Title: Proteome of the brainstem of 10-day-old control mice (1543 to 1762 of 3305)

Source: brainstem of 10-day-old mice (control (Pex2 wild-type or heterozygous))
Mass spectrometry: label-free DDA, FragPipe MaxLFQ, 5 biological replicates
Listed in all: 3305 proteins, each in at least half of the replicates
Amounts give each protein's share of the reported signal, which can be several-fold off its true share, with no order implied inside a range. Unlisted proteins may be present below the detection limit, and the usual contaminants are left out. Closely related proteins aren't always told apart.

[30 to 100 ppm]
Acot9 (Acyl-coenzyme A thioesterase 9, mitochondrial)
Acsl1 (Long-chain-fatty-acid--CoA ligase 1)
Actn1 (Alpha-actinin-1)
Actr10 (Actin-related protein 10)
Adk (Adenosine kinase)
Adsl (Adenylosuccinate lyase)
Agap3 (Arf-GAP with GTPase, ANK repeat and PH domain-containing protein 3)
Ahi1 (Jouberin)
Ak2 (Adenylate kinase 2, mitochondrial)
Akr1b8 (Aldose reductase-related protein 2)
Aldh1a2 (Retinal dehydrogenase 2)
Aldh1l2 (Mitochondrial 10-formyltetrahydrofolate dehydrogenase)
Aldh3a2 (Aldehyde dehydrogenase family 3 member A2)
Ank1 (Ankyrin-1)
Anp32e (Acidic leucine-rich nuclear phosphoprotein 32 family member E)
Ap3m2 (AP-3 complex subunit mu-2)
Apex1 (DNA repair nuclease/redox regulator APEX1)
Araf (Serine/threonine-protein kinase A-Raf)
Arl6 (ADP-ribosylation factor-like protein 6)
Armc10 (Armadillo repeat-containing protein 10)
Arrb1 (Beta-arrestin-1)
Arxes1 (Adipocyte-related X-chromosome expressed sequence 1)
Asl (Argininosuccinate lyase)
Atad3a (ATPase family AAA domain-containing protein 3A)
Atat1 (Alpha-tubulin N-acetyltransferase 1)
Atp5pf (ATP synthase peripheral stalk subunit F6, mitochondrial)
Atp9a (Probable phospholipid-transporting ATPase IIA)
Avil (Advillin)
Bckdha (2-oxoisovalerate dehydrogenase subunit alpha, mitochondrial)
Blvra (Biliverdin reductase A)
Bri3bp (BRI3-binding protein)
Brox (BRO1 domain-containing protein BROX)
Bub3 (Mitotic checkpoint protein BUB3)
Camk2a (Calcium/calmodulin-dependent protein kinase type II subunit alpha)
Cars1 (Cysteine--tRNA ligase, cytoplasmic)
Cbr4 (3-oxoacyl-[acyl-carrier-protein] reductase)
Ccar2 (Cell cycle and apoptosis regulator protein 2)
Chmp5 (Charged multivesicular body protein 5)
Chtop (Chromatin target of PRMT1 protein)
Clpb (Mitochondrial disaggregase)
Clu (Clusterin)
Cops6 (COP9 signalosome complex subunit 6)
Cox6a1 (Cytochrome c oxidase subunit 6A1, mitochondrial)
Cpne1 (Copine-1)
Cpt1a (Carnitine O-palmitoyltransferase 1, liver isoform)
Csnk1d (Casein kinase I isoform delta)
Ctnna1 (Catenin alpha-1)
Ctnnd2 (Catenin delta-2)
Ctps1 (CTP synthase 1)
Dhrs1 (Dehydrogenase/reductase SDR family member 1)
Dmtn (Dematin)
Dnaja3 (DnaJ homolog subfamily A member 3, mitochondrial)
Dnajb2 (DnaJ homolog subfamily B member 2)
Dnajc11 (DnaJ homolog subfamily C member 11)
Dnmt3a (DNA (cytosine-5)-methyltransferase 3A)
Dpm1 (Dolichol-phosphate mannosyltransferase subunit 1)
Edf1 (Endothelial differentiation-related factor 1)
Eif3g (Eukaryotic translation initiation factor 3 subunit G)
Eloc (Elongin-C)
Emc7 (Endoplasmic reticulum membrane protein complex subunit 7)
Enoph1 (Enolase-phosphatase E1)
Ephb2 (Ephrin type-B receptor 2)
Epn1 (Epsin-1)
Eps15l1 (Epidermal growth factor receptor substrate 15-like 1)
Extl2 (Exostosin-like 2)
Fahd2a (Oxaloacetate tautomerase Fahd2a, mitochondrial)
Fam98a (Protein FAM98A)
Far1 (Fatty acyl-CoA reductase 1)
Fech (Ferrochelatase, mitochondrial)
Fermt2 (Fermitin family homolog 2)
Fgb (Fibrinogen beta chain)
Fn3krp (Ketosamine-3-kinase)
Fth1 (Ferritin heavy chain)
Fxr1 (RNA-binding protein FXR1)
G6pdx (Glucose-6-phosphate 1-dehydrogenase X)
Gabbr2 (Gamma-aminobutyric acid type B receptor subunit 2)
Gart (Trifunctional purine biosynthetic protein adenosine-3)
Gclm (Glutamate--cysteine ligase regulatory subunit)
Gda (Guanine deaminase)
Ggt7 (Glutathione hydrolase 7)
Git1 (ARF GTPase-activating protein GIT1)
Gja1 (Gap junction alpha-1 protein)
Glg1 (Golgi apparatus protein 1)
Gna13 (Guanine nucleotide-binding protein subunit alpha-13)
Gnl1 (Guanine nucleotide-binding protein-like 1)
Gpc1 (Glypican-1)
Gria1 (Glutamate receptor 1)
Guk1 (Guanylate kinase)
Hgs (Hepatocyte growth factor-regulated tyrosine kinase substrate)
Hip1r (Huntingtin-interacting protein 1-related protein)
Hmox2 (Heme oxygenase 2)
Hnrnph2 (Heterogeneous nuclear ribonucleoprotein H2)
Hnrnpll (Heterogeneous nuclear ribonucleoprotein L-like)
Hspa2 (Heat shock-related 70 kDa protein 2)
Iars2 (Isoleucine--tRNA ligase, mitochondrial)
Ighg1 (Ig gamma-1 chain C region secreted form)
Isyna1 (Inositol-3-phosphate synthase 1)
Jpt1 (Jupiter microtubule associated homolog 1)
Kif21a (Kinesin-like protein KIF21A)
Kifbp (KIF-binding protein)
Lgals1 (Galectin-1)
Limch1 (LIM and calponin homology domains-containing protein 1)
Lingo1 (Leucine-rich repeat and immunoglobulin-like domain-containing nogo receptor-interacting protein 1)
Lman2 (Vesicular integral-membrane protein VIP36)
Lrrc47 (Leucine-rich repeat-containing protein 47)
Lrrc4b (Leucine-rich repeat-containing protein 4B)
Lsm6 (U6 snRNA-associated Sm-like protein LSm6)
Lss (Lanosterol synthase)
Lzic (Protein LZIC)
Map7d1 (MAP7 domain-containing protein 1)
Mapk8ip3 (C-Jun-amino-terminal kinase-interacting protein 3)
Marchf5 (E3 ubiquitin-protein ligase MARCHF5)
Mark3 (MAP/microtubule affinity-regulating kinase 3)
Mars1 (Methionine--tRNA ligase, cytoplasmic)
Mcu (Calcium uniporter protein, mitochondrial)
Mecp2 (Methyl-CpG-binding protein 2)
Mesd (LRP chaperone MESD)
Mff (Mitochondrial fission factor)
Mpp1 (55 kDa erythrocyte membrane protein)
Mpp2 (MAGUK p55 subfamily member 2)
Mrpl11 (Large ribosomal subunit protein uL11m)
Mrpl9 (Large ribosomal subunit protein bL9m)
Mvk (Mevalonate kinase)
Myg1 (MYG1 exonuclease)
Myo6 (Unconventional myosin-VI)
Naa15 (N-alpha-acetyltransferase 15, NatA auxiliary subunit)
Naxe (NAD(P)H-hydrate epimerase)
Ncln (BOS complex subunit NCLN)
Ndrg1 (Protein NDRG1)
Nif3l1 (NIF3-like protein 1)
Nme3 (Nucleoside diphosphate kinase 3)
Nmt1 (Glycylpeptide N-tetradecanoyltransferase 1)
Nop56 (Nucleolar protein 56)
Nt5dc3 (5'-nucleotidase domain-containing protein 3)
Nudt10 (Diphosphoinositol polyphosphate phosphohydrolase 3-alpha)
Ociad1 (OCIA domain-containing protein 1)
Olfm1 (Noelin)
Osbp (Oxysterol-binding protein 1)
Paip1 (Polyadenylate-binding protein-interacting protein 1)
Pak2 (Serine/threonine-protein kinase PAK 2)
Pcyox1l (Prenylcysteine oxidase 1-like)
Pepd (Xaa-Pro dipeptidase)
Pgam5 (Serine/threonine-protein phosphatase PGAM5, mitochondrial)
Pgrmc2 (Membrane-associated progesterone receptor component 2)
Pitpnb (Phosphatidylinositol transfer protein beta isoform)
Pitpnm1 (Membrane-associated phosphatidylinositol transfer protein 1)
Plaa (Phospholipase A-2-activating protein)
Plcb1 (1-phosphatidylinositol 4,5-bisphosphate phosphodiesterase beta-1)
Plxna4 (Plexin-A4)
Plxnb2 (Plexin-B2)
Prune1 (Exopolyphosphatase PRUNE1)
Prxl2b (Prostamide/prostaglandin F synthase)
Psme3 (Proteasome activator complex subunit 3)
Ptbp1 (Polypyrimidine tract-binding protein 1)
Ptgds (Prostaglandin-H2 D-isomerase)
Ptges2 (Prostaglandin E synthase 2)
Ptprd (Receptor-type tyrosine-protein phosphatase delta)
Purg (Purine-rich element-binding protein gamma)
Pzp (Pregnancy zone protein)
Rab3b (Ras-related protein Rab-3B)
Rab4a (Ras-related protein Rab-4A)
Rab8b (Ras-related protein Rab-8B)
Rabggta (Geranylgeranyl transferase type-2 subunit alpha)
Rae1 (mRNA export factor)
Rdh11 (Retinol dehydrogenase 11)
Rnpep (Aminopeptidase B)
Rnps1 (RNA-binding protein with serine-rich domain 1)
RO60 (RNA-binding protein Ro60)
Robo2 (Roundabout homolog 2)
RtcA (RNA 3'-terminal phosphate cyclase)
RTRAF (RNA transcription, translation and transport factor protein)
Ruvbl2 (RuvB-like 2)
Sae1 (SUMO-activating enzyme subunit 1)
Safb (Scaffold attachment factor B1)
Scai (Protein SCAI)
Scyl2 (SCY1-like protein 2)
Sec14l2 (SEC14-like protein 2)
Sec23ip (SEC23-interacting protein)
Sestd1 (SEC14 domain and spectrin repeat-containing protein 1)
Sf3a1 (Splicing factor 3A subunit 1)
Sf3b1 (Splicing factor 3B subunit 1)
Sh3glb1 (Endophilin-B1)
Shmt2 (Serine hydroxymethyltransferase, mitochondrial)
Sigmar1 (Sigma non-opioid intracellular receptor 1)
Skp1 (S-phase kinase-associated protein 1)
Slc25a20 (Mitochondrial carnitine/acylcarnitine carrier protein)
Slc25a25 (Mitochondrial adenyl nucleotide antiporter SLC25A25)
Smap2 (Stromal membrane-associated protein 2)
Snx1 (Sorting nexin-1)
Snx6 (Sorting nexin-6)
Spcs2 (Signal peptidase complex subunit 2)
Strn (Striatin)
Stt3a (Dolichyl-diphosphooligosaccharide--protein glycosyltransferase subunit STT3A)
Suclg2 (Succinate--CoA ligase [GDP-forming] subunit beta, mitochondrial)
Sult4a1 (Sulfotransferase 4A1)
Susd2 (Sushi domain-containing protein 2)
Tbc1d24 (TBC1 domain family member 24)
Tceal5 (Transcription elongation factor A protein-like 5)
Thrap3 (Thyroid hormone receptor-associated protein 3)
Timm44 (Mitochondrial import inner membrane translocase subunit TIM44)
Tmem11 (Transmembrane protein 11, mitochondrial)
Tnc (Tenascin)
Tnpo1 (Transportin-1)
Tollip (Toll-interacting protein)
Tom1l2 (TOM1-like protein 2)
Tp53bp1 (TP53-binding protein 1)
Tsfm (Elongation factor Ts, mitochondrial)
Tsg101 (Tumor susceptibility gene 101 protein)
Tub (Tubby protein)
Ube2j1 (Ubiquitin-conjugating enzyme E2 J1)
Ube3a (Ubiquitin-protein ligase E3A)
Ubr4 (E3 ubiquitin-protein ligase UBR4)
Ubxn1 (UBX domain-containing protein 1)
Ufc1 (Ubiquitin-fold modifier-conjugating enzyme 1)
Uggt1 (UDP-glucose:glycoprotein glucosyltransferase 1)
Urod (Uroporphyrinogen decarboxylase)
Vps4a (Vacuolar protein sorting-associated protein 4A)
Wasf1 (Actin-binding protein WASF1)
Wdfy1 (WD repeat and FYVE domain-containing protein 1)
Wdr47 (WD repeat-containing protein 47)